CAR 14:1;O

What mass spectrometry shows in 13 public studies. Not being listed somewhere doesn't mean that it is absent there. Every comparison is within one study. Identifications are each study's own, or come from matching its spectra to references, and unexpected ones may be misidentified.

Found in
* liver (Mus musculus)  3 studies
* blood plasma (Homo sapiens)  2 studies
* blood plasma (Rattus norvegicus)  2 studies
* blood serum (Rattus norvegicus)  2 studies
* blood serum (Homo sapiens)  1 study
* epididymal adipose tissue (Mus musculus)  1 study
* cerebral cortex (Mus musculus)  1 study
* skeletal muscle (Mus musculus)  1 study
* peripheral blood mononuclear cells (Mus musculus)  1 study
* spleen macrophages (Mus musculus)  1 study
* kidney (Mus musculus)  1 study
* liver tumor (Mus musculus)  1 study
* blood plasma (Mus musculus)  1 study
* heart (Rattus norvegicus)  1 study
* lung (Rattus norvegicus)  1 study

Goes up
* serum of male student race-walking athletes | immediately after race walk vs before race walk | 2.7-fold (n=19)
* liver of male C57BL/6J mice | aged (112 weeks) vs young (8 weeks) | 1.6-fold (n=5)

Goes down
* heart of adult male F344 rats | 8 weeks of endurance training vs sedentary control | 1.6-fold (n=5)